Title: Large ribosomal subunit protein eL22 (RPL22), Homo sapiens [P35268] (entries 1 to 240 of 1202)

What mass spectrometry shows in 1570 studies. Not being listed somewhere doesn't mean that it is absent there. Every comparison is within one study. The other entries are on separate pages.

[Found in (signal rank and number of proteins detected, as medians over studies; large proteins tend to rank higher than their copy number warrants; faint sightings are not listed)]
T24 cells: #13 of 3000 (3 studies, 3 to 340)
Flp-In T-REx 293 cells: #23 of 8300 (1 study)
intestine: #20 of 2600 (1 study)
VL-17A cells: #31 of 6100 (1 study)
SK-MEL-239 cells: #36 of 4700 (1 study)
QBI-293 cells: #44 of 7000 (1 study)
HEK293A cells: #42 of 4400 (1 study)
SK-MEL-2 cells: #56 of 6600 (1 study)
ventricular zone: #37 of 2600 (1 study)
BEAS-2B cells: #53 of 5100 (2 studies, 51 to 55)
epithelial cells: #42 of 2900 (1 study)
LP-1 cells: #72 of 8100 (1 study)
cortical plate: #41 of 2600 (1 study)
OPM-2 cells: #73 of 8100 (1 study)
HCC1937 cells: #53 of 4100 (1 study)
A375R cells: #64 of 5600 (1 study)
NCI-H23 cells: #63 of 5400 (2 studies, 15 to 110)
iPSC-derived dopaminergic neurons: #84 of 8800 (1 study)
LPS141 cells: #74 of 6600 (1 study)
neuroepithelial stem cells: #52 of 3200 (1 study)
SCC-25 cells: #53 of 3300 (1 study)
rectal cancer: #59 of 4000 (1 study)
EGI-1 cells: #73 of 5800 (1 study)
AC16 cells: #78 of 6500 (2 studies, 62 to 95)
BLM cells: #86 of 7700 (1 study)
DU145 cells: #80 of 6200 (2 studies, 49 to 110)
OCI cells: #55 of 2900 (1 study)
microglia: #89 of 7200 (1 study)
Merkel cell carcinoma xenograft tumor (Homo sapiens with Mus musculus): #110 of 11000 (1 study)
CD8+ CAR-T cells: #86 of 6400 (1 study)
HEL cells: #80 of 5500 (1 study)
MDA-MB-415 cells: #69 of 4000 (1 study)
lung adenocarcinoma cells: #82 of 5600 (3 studies, 53 to 100)
HMEC-1 cells: #66 of 3300 (1 study)
HK-2 cells: #78 of 4600 (2 studies, 63 to 93)
SK-N-BE(2)-C cells: #80 of 4700 (1 study)
adipose-derived stem cells: #69 of 3100 (1 study)
jejunal enteroids: #100 of 6700 (1 study)
MFM223 and MDA-MB-231 cells: #110 of 6900 (1 study)
SK-MEL-147 cells: #120 of 8000 (1 study)
143B cells: #90 of 4500 (1 study)
glioma stem cells: #120 of 7000 (3 studies, 99 to 180)
neural stem cells: #130 of 8400 (2 studies, 120 to 140)
differentiated neurons: #79 of 3200 (1 study)
iPSC-derived cardiomyocyte differentiation culture: #92 of 4400 (1 study)
KM12C cells: #120 of 6800 (1 study)
A431 cells: #110 of 6200 (4 studies, 55 to 280)
AML cells: #110 of 6000 (3 studies, 55 to 350)
Flp-In 293 cells: #130 of 7700 (1 study)
HSC-6 cells: #83 of 3200 (1 study)
MD55A3 cells: #130 of 7700 (1 study)
embryo: #51 of 1200 (1 study)
MV4-11 cells: #120 of 6300 (6 studies, 60 to 550)
patient-derived tumoroids: #120 of 6600 (1 study)
H1299 cells: #130 of 7300 (3 studies, 100 to 160)
aortic smooth muscle cells: #110 of 5300 (1 study)
Huh7 cells (Homo sapiens with Zika virus): #65 of 1800 (1 study)
hematopoietic stem cells: #92 of 3500 (1 study)
exocrine pancreas: #120 of 5800 (2 studies, 74 to 170)
NCI-H2030 cells: #120 of 5600 (2 studies, 48 to 190)
451Lu cells: #100 of 4000 (1 study)
intermediate monocytes: #110 of 4100 (1 study)
brain endothelial cells: #150 of 8500 (1 study)
KM12SM cells: #140 of 6700 (1 study)
Purkinje cells: #100 of 3400 (1 study)
choroid plexus organoids: #140 of 6300 (1 study)
MEG-01 cells: #150 of 7300 (2 studies, 69 to 230)
pluripotent stem cells: #130 of 5600 (1 study)
NCI-H660 cells: #170 of 9500 (1 study)
skin dermal-epidermal junction: #53 of 920 (1 study)
cholangiocytes: #150 of 7500 (1 study)
LX-2 cells: #150 of 7300 (2 studies, 83 to 220)
B-ALL cells: #76 of 1800 (1 study)
iPSC-derived midbrain progenitor cells: #150 of 6700 (1 study)
Huh7 cells (Homo sapiens with Dengue virus): #79 of 1800 (1 study)
colorectal adenoma: #130 of 5200 (2 studies, 100 to 170)
kidney endothelial cells: #170 of 8500 (1 study)
lung endothelial cells: #170 of 8500 (1 study)
bone marrow mesenchymal progenitor cells: #110 of 3500 (1 study)
AGS cells: #140 of 5300 (3 studies, 110 to 310)
K562 cells: #150 of 5900 (24 studies, middle half 70 to 360)
PC-3 cells: #160 of 6400 (9 studies, middle half 100 to 430)
gingival fibroblasts (Homo sapiens with Human alphaherpesvirus 1): #140 of 5200 (1 study)
limbal epithelial stem cells: #130 of 4100 (1 study)
imBMEP-A cells: #120 of 3500 (1 study)
3D bone model: #120 of 3300 (1 study)
trophectoderm-like cells: #190 of 8600 (1 study)
metastatic pancreatic ductal adenocarcinoma tumor: #170 of 7000 (1 study)
liver metastasis: #170 of 7000 (1 study)
MOLM-13 cells: #160 of 5800 (3 studies, 18 to 670)
EA.hy926 cells: #180 of 7900 (2 studies, 180 to 190)
HepG2 cells: #160 of 5800 (21 studies, middle half 99 to 500)
skin organoid epidermis: #180 of 7100 (1 study)
olfactory mucosa: #120 of 3300 (1 study)
maternal-fetal contact region: #75 of 1200 (1 study)
MUTZ-3 cells: #140 of 4200 (1 study)
epidermis of skin equivalent: #130 of 3700 (1 study)
teratoma: #130 of 3400 (1 study)
hCMEC/D3 cells: #160 of 5500 (2 studies, 110 to 220)
telencephalic organoids: #170 of 5900 (1 study)
skin fibroblasts: #140 of 3800 (9 studies, middle half 72 to 240)
bone marrow: #140 of 3800 (2 studies, 130 to 150)
HEK293 Flp-In cells: #210 of 8400 (1 study)
H441 cells: #200 of 7600 (3 studies, 81 to 450)
stratum corneum: #140 of 3500 (1 study)
MNT-1 cells: #170 of 5800 (2 studies, 110 to 240)
Huh-7 Lunet cells: #120 of 2700 (1 study)
T-REx-293 cells: #190 of 7100 (2 studies, 100 to 280)
colon cancer cells: #180 of 6100 (1 study)
CuFi-5 cells: #140 of 3700 (1 study)
SNU-387 cells: #190 of 6300 (2 studies, 80 to 290)
NIH:OVCAR-3 cells: #170 of 4900 (1 study)
intestinal organoid monolayers (Homo sapiens with microbial community): #190 of 6300 (1 study)
brain organoids (Homo sapiens with Oropouche virus): #170 of 5200 (1 study)
adrenal gland: #190 of 6300 (3 studies, 180 to 470)
1321N1 cells: #250 of 11000 (1 study)
HUVEC-CS cells: #190 of 5900 (1 study)
A1847 cells: #160 of 4400 (1 study)
cytotrophoblast progenitor cells: #130 of 2900 (1 study)
cardiac microtissue: #140 of 3300 (1 study)
mobilized peripheral blood CD34+ cells: #230 of 8300 (1 study)
liver endothelial cells: #230 of 8400 (1 study)
induced pluripotent stem cells: #210 of 7000 (20 studies, middle half 150 to 440)
endothelial colony forming cells: #230 of 8300 (1 study)
prostate cancer organoids: #210 of 7100 (1 study)
JHOC-5 cells: #210 of 6900 (2 studies, 160 to 260)
PSN1 cells: #240 of 8900 (1 study)
embryonic stem cells: #210 of 7100 (6 studies, 110 to 1700)
A2780 cells: #200 of 6100 (4 studies, 130 to 220)
HEK293 cells: #190 of 5500 (52 studies, middle half 86 to 330)
leukemic stem/progenitor cells: #230 of 7800 (1 study)
blood outgrowth endothelial cells: #240 of 8300 (1 study)
C3A cells: #160 of 3400 (1 study)
Huh7 cells (Homo sapiens with Poliovirus): #110 of 1800 (1 study)
induced hepatocytes: #200 of 5900 (1 study)
cardiac endothelial cells: #240 of 8400 (1 study)
HBEC3-KT cells: #180 of 4600 (1 study)
intrahepatic cholangiocarcinoma cell lines: #140 of 2700 (1 study)
blastocyst: #200 of 5800 (1 study)
HT-1080 cells: #190 of 5000 (5 studies, 57 to 850)
ChiPS4 cells: #170 of 3900 (1 study)
HMC3 cells: #250 of 8100 (2 studies, 140 to 360)
H9 embryonic stem cells: #190 of 4600 (1 study)
Huh7 xenograft tumor (Homo sapiens with Mus musculus): #180 of 4400 (1 study)
OCI-AML3 cells: #180 of 4300 (3 studies, 54 to 740)
skin tumor: #170 of 3500 (2 studies, 140 to 190)
kidney tubules: #200 of 5000 (1 study)
RCC4 cells: #230 of 6300 (1 study)
MelJuSo cells: #200 of 5000 (2 studies, 130 to 280)
iPSC-derived midbrain dopaminergic neurons: #240 of 6800 (2 studies, 86 to 390)
BE(2)-C cells: #210 of 5400 (2 studies, 160 to 270)
ES-2 cells: #200 of 4800 (1 study)
IMR-32 cells: #160 of 3200 (1 study)
dentate gyrus: #200 of 4900 (1 study)
circulating osteoprogenitor cells: #160 of 2900 (1 study)
CD4+ T cells: #210 of 5200 (4 studies, 110 to 540)
SK-N-BE(2) cells: #240 of 6600 (2 studies, 44 to 440)
articular chondrocytes: #190 of 4000 (2 studies, 140 to 230)
hTERT RPE-1 cells: #260 of 7100 (3 studies, 96 to 1400)
umbilical vein endothelial cells: #200 of 4100 (6 studies, 89 to 670)
AML blasts: #230 of 5800 (2 studies, 34 to 430)
mature scar: #120 of 1400 (1 study)
frontal lobe: #170 of 3000 (1 study)
HAP1 cells: #260 of 7000 (12 studies, middle half 130 to 1400)
RD cells: #280 of 7700 (2 studies, 240 to 320)
melanoma: #270 of 7300 (3 studies, 91 to 1100)
hESC-derived organoids: #270 of 7200 (1 study)
iPSC-derived neurons: #260 of 6800 (6 studies, 69 to 490)
coronary artery endothelial cells: #200 of 3900 (4 studies, 130 to 930)
Huh7 cells: #260 of 6500 (14 studies, middle half 160 to 540)
cardiac fibroblasts: #180 of 3200 (2 studies, 95 to 270)
T cells: #200 of 3700 (7 studies, 71 to 480)
HD-MB03 cells: #210 of 4300 (2 studies, 170 to 260)
SW480 cells: #260 of 6500 (9 studies, middle half 96 to 410)
iPSC-derived astrocytes: #270 of 6800 (4 studies, 85 to 970)
NCH82 cells: #170 of 2600 (1 study)
mature monocyte-derived dendritic cells (Homo sapiens with human herpesvirus 2): #200 of 3800 (1 study)
PANC-1 cells: #200 of 3800 (10 studies, middle half 130 to 420)
lentoid bodies: #310 of 8700 (1 study)
thyroid gland: #210 of 4000 (3 studies, 110 to 520)
Jurkat cells: #240 of 5000 (18 studies, middle half 100 to 400)
NCI-H1650 cells: #190 of 3300 (1 study)
testicular peritubular cells: #170 of 2600 (2 studies, 90 to 250)
THP-1 cells: #230 of 4400 (17 studies, middle half 95 to 440)
WPMY-1 cells: #190 of 3100 (1 study)
A375 cells: #250 of 5500 (15 studies, middle half 160 to 300)
Ramos cells: #230 of 4500 (5 studies, 61 to 480)
pheochromocytoma cells: #210 of 3600 (1 study)
SK-BR-3 cells: #260 of 5600 (3 studies, 79 to 2000)
SK-HEP-1 cells: #210 of 3600 (1 study)
LGG275 astrocytoma cells: #260 of 5300 (1 study)
intestinal epithelial cell monolayers: #260 of 5500 (1 study)
HT-29 cells: #300 of 7100 (6 studies, 95 to 3000)
dermal fibroblasts: #260 of 5300 (10 studies, middle half 220 to 380)
oral squamous cell carcinoma: #240 of 4600 (1 study)
lung alveoli: #150 of 1700 (1 study)
HFF-1 cells: #230 of 4000 (3 studies, 70 to 550)
UMRC-2 cells: #180 of 2400 (1 study)
OVSAHO cells: #260 of 5000 (1 study)
pancreas: #220 of 3600 (6 studies, 160 to 2000)
SQ20B cells: #210 of 3200 (1 study)
head and neck squamous cell carcinoma tumor: #350 of 9200 (1 study)
MIA PaCa-2 cells: #260 of 5100 (13 studies, middle half 91 to 510)
H4 neuroglioma cells: #220 of 3500 (1 study)
pancreatic tumor epithelium: #210 of 3200 (1 study)
jejunal enterocytes: #300 of 6200 (1 study)
Caki-1 cells: #180 of 2200 (3 studies, 120 to 440)
MM.1S cells: #280 of 5600 (8 studies, middle half 180 to 610)
MCF10A cells: #220 of 3400 (11 studies, middle half 150 to 390)
CaOV3 cells: #280 of 5000 (1 study)
LN-18 cells: #190 of 2300 (1 study)
brainstem organoids: #220 of 3000 (1 study)
bone marrow reticulocytes: #170 of 1700 (1 study)
gingival epithelial cells: #140 of 1100 (1 study)
lymphoma cell lines: #390 of 9100 (1 study)
CD4+ CAR-T cells: #290 of 5100 (1 study)
enteroids: #320 of 6300 (1 study)
tumor pericytes: #300 of 5600 (1 study)
PC-3 and PC-3M cells: #210 of 2600 (1 study)
H292 cells: #170 of 1700 (1 study)
monocyte-derived mature dendritic cells (Homo sapiens with Human alphaherpesvirus 2): #260 of 3900 (1 study)
prostate cancer cells: #350 of 7100 (3 studies, 89 to 680)
SW1463 cells: #380 of 8600 (1 study)
MCF7 cells: #270 of 4100 (38 studies, middle half 140 to 620)
JeKo-1 cells: #310 of 5500 (1 study)
JSQ-3 cells: #240 of 3300 (1 study)
brain microvascular endothelial cells: #290 of 4900 (5 studies, 180 to 440)
colon goblet cells: #340 of 6800 (1 study)
trophectoderm stem cells: #230 of 3000 (1 study)
U-87 MG cells: #300 of 5200 (4 studies, 260 to 730)
neural progenitor cells: #320 of 5700 (5 studies, 140 to 670)
A549-ACE2 cells (Homo sapiens with Severe acute respiratory syndrome-related coronavirus): #320 of 5700 (1 study)
astrocytes: #270 of 4000 (3 studies, 150 to 620)
cultured cancer cells: #390 of 8300 (1 study)
SU-DIPGXIII cells: #220 of 2600 (1 study)
KURAMOCHI cells: #310 of 5100 (1 study)
H1975 cells: #240 of 3000 (1 study)
HFF-1 cells (Homo sapiens with Monkeypox virus): #240 of 3000 (1 study)
CD8+ T cell clones: #240 of 2800 (1 study)
SUM159PT cells: #330 of 5600 (6 studies, 32 to 1900)